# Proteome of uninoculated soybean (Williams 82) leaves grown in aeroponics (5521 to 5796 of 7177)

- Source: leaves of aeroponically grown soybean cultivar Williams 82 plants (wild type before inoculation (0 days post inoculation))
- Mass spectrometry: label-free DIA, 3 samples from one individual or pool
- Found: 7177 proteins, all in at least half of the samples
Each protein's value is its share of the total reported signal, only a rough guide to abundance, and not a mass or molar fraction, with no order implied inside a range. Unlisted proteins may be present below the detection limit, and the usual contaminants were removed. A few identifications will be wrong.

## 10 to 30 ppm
- A0A0R0EA65 (2-oxoglutarate dehydrogenase, mitochondrial)
- A0A0R0EDA7 (Terpene cyclase/mutase family member)
- A0A0R0EIY1 (superoxide dismutase)
- A0A0R0EU45 (Mediator of RNA polymerase II transcription subunit 27)
- A0A0R0F9R9 (15-cis-phytoene synthase)
- A0A0R0FE30 (tRNA/rRNA methyltransferase SpoU type domain-containing protein)
- A0A0R0FFX5 (LisH domain-containing protein)
- A0A0R0FK88 (Protein YIP)
- A0A0R0GCU0 (PHD-type domain-containing protein)
- A0A0R0GE97 (PCI domain-containing protein)
- A0A0R0GU71 (C2 domain-containing protein)
- A0A0R0GVK8 (Phytocyanin domain-containing protein)
- A0A0R0GXI8 (Hydrolase family protein / HAD-superfamily protein)
- A0A0R0H7L6 (Non-specific serine/threonine protein kinase)
- A0A0R0HT29 (Protein kinase domain-containing protein)
- A0A0R0IAH0 (Plasma membrane ATPase)
- A0A0R0IBI3 (Endonuclease/exonuclease/phosphatase domain-containing protein)
- A0A0R0IHT4 (non-specific serine/threonine protein kinase)
- A0A0R0II77 (Uncharacterized protein)
- A0A0R0IW32 (SART-1 family protein)
- A0A0R0JFC7 (LysM domain-containing protein)
- A0A0R0JV60 (Dipeptide epimerase)
- A0A0R0K8U9 (CUE domain-containing protein)
- A0A0R0KTP5 (Uncharacterized protein)
- A0A0R0KUS9 (Endosulphine)
- A0A0R4J3Y5 (RNA helicase)
- C6T008 (BOS complex subunit TMEM147)
- C6T7T3 (Haloacid dehalogenase-like hydrolase domain-containing protein Sgpp)
- C6T8U3 (CCR4-NOT transcription complex subunit 11)
- C6T9L6 (BZIP domain-containing protein)
- C6TAY1 (Flavonoid 4'-O-methyltransferase)
- C6TDF4 (RRM domain-containing protein)
- C6TER0 (Thiamine pyrophosphokinase)
- C6TJ18 (Short-chain dehydrogenase TIC 32, chloroplastic)
- C6TL69 (FAS1 domain-containing protein)
- C6TMZ5 (Trafficking protein particle complex subunit)
- CDPK-GAMMA (Calcium-dependent protein kinase)
- CRK87 (Cysteine-rich receptor-like protein kinase 10)
- CYP83E8 (Cytochrome P450 monooxygenase CYP83E8)
- DHFR-TS (Bifunctional dihydrofolate reductase-thymidylate synthase)
- GLXI (Lactoylglutathione lyase)
- GLYMA_01G208600 (Agenet domain-containing protein)
- GLYMA_01G222100 (Plectin/eS10 N-terminal domain-containing protein)
- GLYMA_02G234500 (Tyrosine--tRNA ligase)
- GLYMA_02G299100 (serine O-acetyltransferase)
- GLYMA_03G173800 (Uncharacterized protein)
- GLYMA_03G210300 (OTU domain-containing protein)
- GLYMA_03G261100 (Conserved oligomeric Golgi complex subunit 4)
- GLYMA_04G084400 (Ultraviolet-B receptor UVR8)
- GLYMA_04G196100 (Acetolactate synthase)
- GLYMA_04G202600 (Succinate dehydrogenase assembly factor 2, mitochondrial)
- GLYMA_04G246800 (Cytochrome c oxidase subunit 1)
- GLYMA_05G147200 (REF/SRPP-like protein)
- GLYMA_06G046000 (Calcium-transporting ATPase)
- GLYMA_06G126100 (Abscisic acid receptor PYL8)
- GLYMA_06G131700 (RRM domain-containing protein)
- GLYMA_06G185200 (Thiol-disulfide oxidoreductase DCC)
- GLYMA_07G056900 (Abscisic acid receptor PYL9)
- GLYMA_07G057000 (DYW domain-containing protein)
- GLYMA_07G068800 (Protein kinase domain-containing protein)
- GLYMA_07G095000 (non-specific serine/threonine protein kinase)
- GLYMA_07G228100 (GOLD domain-containing protein)
- GLYMA_08G023000 (Uncharacterized protein)
- GLYMA_08G051200 (Eukaryotic peptide chain release factor GTP-binding subunit)
- GLYMA_08G108900 (Serine hydroxymethyltransferase)
- GLYMA_08G217000 (Mitochondrial glycoprotein)
- GLYMA_08G329400 (RRM domain-containing protein)
- GLYMA_09G016600 (galactinol--sucrose galactosyltransferase)
- GLYMA_09G061000 (Ribosomal protein L30 ferredoxin-like fold domain-containing protein)
- GLYMA_09G149600 (Alpha/beta hydrolase fold-3 domain-containing protein)
- GLYMA_09G185300 (Uncharacterized protein)
- GLYMA_09G232500 (Signal recognition particle 14 kDa protein)
- GLYMA_10G102900 (arginine--tRNA ligase)
- GLYMA_10G145900 (Uncharacterized protein)
- GLYMA_10G167500 (S1 motif domain-containing protein)
- GLYMA_10G296200 (BZIP transcription factor)
- GLYMA_11G096700 (Expansin-like A2)
- GLYMA_11G107700 (Uncharacterized protein)
- GLYMA_11G226500 (Trafficking protein particle complex subunit)
- GLYMA_12G009400 (tRNA-binding domain-containing protein)
- GLYMA_12G092900 (Uncharacterized protein)
- GLYMA_12G147900 (Aminotransferase class V domain-containing protein)
- GLYMA_12G178800 (Superoxide dismutase)
- GLYMA_13G055200 (Eukaryotic translation initiation factor 3 subunit M)
- GLYMA_13G155700 (Calcineurin-like phosphoesterase domain-containing protein)
- GLYMA_14G038200 (Cysteine proteinase inhibitor)
- GLYMA_15G104200 (Uncharacterized protein)
- GLYMA_15G131400 (Stress up-regulated Nod 19 protein)
- GLYMA_16G069000 (SGF29 C-terminal domain-containing protein)
- GLYMA_16G157400 (Receptor-like serine/threonine-protein kinase)
- GLYMA_16G175000 (Leucine-rich repeat-containing N-terminal plant-type domain-containing protein)
- GLYMA_16G217300 (Uncharacterized protein)
- GLYMA_17G138600 (transaldolase)
- GLYMA_18G111100 (glutathione transferase)
- GLYMA_20G138800 (Cysteine-rich receptor-like protein kinase 29)
- GLYMA_U040600 (L-ascorbate oxidase)
- hemG (Protoporphyrinogen oxidase)
- I1J530 (NPH3 domain-containing protein)
- I1J5A4 (PWI domain-containing protein)
- I1J7T4 (Methionine aminopeptidase)
- I1JAH7 (Importin N-terminal domain-containing protein)
- I1JCY9 (Aminotransferase class I/classII domain-containing protein)
- I1JDD7 (Cellulose synthase)
- I1JGN2 (Uncharacterized protein)
- I1JIS7 (Protein kinase domain-containing protein)
- I1JJC9 (Uncharacterized protein)
- I1JM96 (Protein PEP-RELATED DEVELOPMENT ARRESTED 1, chloroplastic)
- I1JNY5 (Histone acetyltransferase GCN5)
- I1JSR1 (SWI/SNF complex subunit SWI3B)
- I1JXR7 (Exostosin GT47 domain-containing protein)
- I1K1J3 (Sirohydrochlorin ferrochelatase)
- I1KCU1 (Dof-type domain-containing protein)
- I1KFH0 (Replication factor C subunit 1)
- I1KIU7 (Protein CASP)
- I1KSZ2 (RRM domain-containing protein)
- I1KUP6 (DnaJ homolog subfamily C member 2-like)
- I1KZ55 (SAM domain-containing protein)
- I1L009 (Cytochrome b561 and DOMON domain-containing protein)
- I1L7V6 (UspA domain-containing protein)
- I1LC26 (AT-hook motif nuclear-localized protein)
- I1LIK9 (30S ribosomal protein S9)
- I1LQG9 (JmjC domain-containing protein)
- I1LU91 (Beta-amylase)
- I1M544 (RBR-type E3 ubiquitin transferase)
- I1MK56 (SAC domain-containing protein)
- I1ML17 (Adenylyl-sulfate kinase)
- I1MLE5 (CID domain-containing protein)
- I1N0P0 (SUI1 domain-containing protein)
- ifs1 (Isoflavone synthase)
- K7KSA3 (Importin N-terminal domain-containing protein)
- K7LFK6 (Photolyase/cryptochrome alpha/beta domain-containing protein)
- K7LJT5 (AAA+ ATPase domain-containing protein)
- K7MVJ7 (Protein SWEETIE)
- LOC100500132 (Uncharacterized protein)
- LOC100526889 (N-acetyltransferase domain-containing protein)
- LOC100775376 (long-chain-alcohol oxidase)
- LOC100775501 (CCHC-type domain-containing protein)
- LOC100775576 (E3 ubiquitin-protein ligase listerin)
- LOC100775700 (Fumarylacetoacetase-like C-terminal domain-containing protein)
- LOC100775998 (eIF-2B GDP-GTP exchange factor subunit delta)
- LOC100776515 (Galactose oxidase-like Early set domain-containing protein)
- LOC100776995 (non-specific serine/threonine protein kinase)
- LOC100777000 (UBX domain-containing protein)
- LOC100777258 (MHD domain-containing protein)
- LOC100777607 (J domain-containing protein)
- LOC100778470 (C3H1-type domain-containing protein)
- LOC100778924 (Tr-type G domain-containing protein)
- LOC100779114 (RNase H type-1 domain-containing protein)
- LOC100780183 (TOG domain-containing protein)
- LOC100780190 (FACT complex subunit SSRP1)
- LOC100780323 (non-specific serine/threonine protein kinase)
- LOC100780600 (1,4-alpha-glucan branching enzyme)
- LOC100780831 (Protein kinase domain-containing protein)
- LOC100781147 (Uncharacterized protein)
- LOC100781587 (C2 domain-containing protein)
- LOC100782067 (proline--tRNA ligase)
- LOC100783060 (NAD-dependent epimerase/dehydratase domain-containing protein)
- LOC100783494 (tRNA-dihydrouridine(47) synthase)
- LOC100784152 (Peroxisomal membrane protein PEX14)
- LOC100785395 (SHSP domain-containing protein)
- LOC100785543 (Cleavage/polyadenylation specificity factor A subunit C-terminal domain-containing protein)
- LOC100785792 (Vesicle tethering protein Uso1/P115-like head domain-containing protein)
- LOC100785880 (Clustered mitochondria protein homolog)
- LOC100786906 (Xyloglucan endotransglucosylase/hydrolase)
- LOC100787511 (GH18 domain-containing protein)
- LOC100788350 (non-specific serine/threonine protein kinase)
- LOC100789177 (Peptidase S59 domain-containing protein)
- LOC100789243 (Glycosyltransferase)
- LOC100789252 (Uncharacterized protein)
- LOC100789273 (Protein kinase domain-containing protein)
- LOC100789610 (Uncharacterized protein)
- LOC100789756 (Replication protein A C-terminal domain-containing protein)
- LOC100789785 (Protein kinase domain-containing protein)
- LOC100789941 (Fe2OG dioxygenase domain-containing protein)
- LOC100790238 (SWI/SNF complex subunit SWI3A)
- LOC100790475 (Uncharacterized protein)
- LOC100790553 (Uncharacterized protein)
- LOC100790594 (Non-haem dioxygenase N-terminal domain-containing protein)
- LOC100791309 (SH3 domain-containing protein)
- LOC100791316 (RING-type E3 ubiquitin transferase)
- LOC100791430 (CG-1 domain-containing protein)
- LOC100791514 (Malic enzyme)
- LOC100791614 (Vesicle-fusing ATPase)
- LOC100791645 (Glycosyltransferase 2-like domain-containing protein)
- LOC100791782 (AT1G65230-like protein)
- LOC100791930 (Ribosomal RNA-processing protein 40)
- LOC100792409 (Replication protein A subunit)
- LOC100793162 (GRAM domain-containing protein)
- LOC100793279 (Vacuolar protein sorting-associated protein 11 homolog)
- LOC100793301 (V-type proton ATPase subunit a)
- LOC100793755 (PCI domain-containing protein)
- LOC100793960 (GPI inositol-deacylase)
- LOC100795213 (SEC1 family transport protein SLY1)
- LOC100795235 (V-type proton ATPase subunit E)
- LOC100795412 (Peroxidase)
- LOC100795741 (COP1-interacting protein 7)
- LOC100796178 (Glycosyltransferase)
- LOC100796960 (RRM domain-containing protein)
- LOC100797816 (AB hydrolase-1 domain-containing protein)
- LOC100798399 (Amine oxidase)
- LOC100798495 (2-carboxy-D-arabinitol-1-phosphatase)
- LOC100798567 (Uncharacterized protein)
- LOC100798884 (RAVE complex protein Rav1 C-terminal domain-containing protein)
- LOC100799041 (Myb-like domain-containing protein)
- LOC100799789 (Uncharacterized protein)
- LOC100800054 (Dihydroorotate dehydrogenase (quinone), mitochondrial)
- LOC100800640 (NADPH--cytochrome P450 reductase)
- LOC100800946 (Metalloenzyme domain-containing protein)
- LOC100801208 (Uncharacterized protein)
- LOC100801566 (PB1 domain-containing protein)
- LOC100802844 (CTLH domain-containing protein)
- LOC100803230 (Galactokinase)
- LOC100803329 (Nas2 N-terminal domain-containing protein)
- LOC100803713 (fructokinase)
- LOC100804017 (alanine--glyoxylate transaminase)
- LOC100804273 (PRA1 family protein)
- LOC100804284 (Uncharacterized protein)
- LOC100804743 (AAA+ ATPase domain-containing protein)
- LOC100804833 (Nuclear pore complex protein NUP1)
- LOC100804846 (Ubiquitin-like domain-containing protein)
- LOC100805195 (Mannose-6-phosphate isomerase)
- LOC100805932 (Histone-lysine N-methyltransferase, H3 lysine-9 specific SUVH1)
- LOC100805946 (Cell division cycle protein 48 homolog)
- LOC100806136 (Cleavage and polyadenylation specificity factor subunit 3-I)
- LOC100806165 (Enoyl reductase (ER) domain-containing protein)
- LOC100806180 (Serpin domain-containing protein)
- LOC100806753 (Fructan 6-exohydrolase)
- LOC100806800 (Fe2OG dioxygenase domain-containing protein)
- LOC100807528 (diaminopimelate epimerase)
- LOC100807659 (Nudix hydrolase domain-containing protein)
- LOC100808287 (UBA domain-containing protein)
- LOC100808324 (Phosphotransferase)
- LOC100808333 (Rfls8 protein)
- LOC100808935 (poly(A)-specific ribonuclease)
- LOC100809121 (LIM zinc-binding domain-containing protein)
- LOC100809424 (AB hydrolase-1 domain-containing protein)
- LOC100809553 (pyruvate decarboxylase)
- LOC100809906 (C3H1-type domain-containing protein)
- LOC100809969 (J domain-containing protein)
- LOC100810202 (Protein SCAI)
- LOC100810238 (PWI domain-containing protein)
- LOC100810356 (YqgF/RNase H-like domain-containing protein)
- LOC100810898 (Ribosomal protein L11)
- LOC100811181 (Hexosyltransferase)
- LOC100811706 (Acetate/butyrate--CoA ligase AAE7, peroxisomal)
- LOC100811845 (Thioredoxin domain-containing protein)
- LOC100812079 (Protein VACUOLELESS1)
- LOC100812151 (Cation-transporting P-type ATPase N-terminal domain-containing protein)
- LOC100812467 (Methyltransferase type 11 domain-containing protein)
- LOC100812469 (DUF7906 domain-containing protein)
- LOC100812499 (GST C-terminal domain-containing protein)
- LOC100812545 (Pentacotripeptide-repeat region of PRORP domain-containing protein)
- LOC100812681 (acylaminoacyl-peptidase)
- LOC100812840 (Plant intracellular Ras-group-related LRR protein 4)
- LOC100813450 (Thiaminase-2/PQQC domain-containing protein)
- LOC100813866 (SUN domain-containing protein)
- LOC100813876 (Cleavage and polyadenylation specificity factor subunit 3-I)
- LOC100815226 (non-specific serine/threonine protein kinase)
- LOC100815262 (Chromatin structure-remodeling complex protein SYD-like)
- LOC100816746 (Sodium/hydrogen exchanger)
- LOC100816931 (REF/SRPP-like protein)
- LOC100817271 (DM2 domain-containing protein)
- LOC100818188 (3-hydroxyisobutyryl-CoA hydrolase)
- LOC100818397 (DUF4336 domain-containing protein)
- LOC100818536 (alpha,alpha-trehalose-phosphate synthase (UDP-forming))
- LOC100819297 (Methyltransferase type 11 domain-containing protein)
- LOC100819299 (FAS1 domain-containing protein)
- LOC100819973 (Carboxypeptidase)
- LOC102669253 (C3H1-type domain-containing protein)
- LOC106795489 (BED-type domain-containing protein)
- LOC106796714 (BED-type domain-containing protein)
- MMT1 (methionine S-methyltransferase)
- SNAP02 (Uncharacterized protein)
- SUB1 (Subtilisin-like protease)
- WBb76L15.4 (WBb76L15.4 protein)
- ycf4 (Photosystem I assembly protein Ycf4)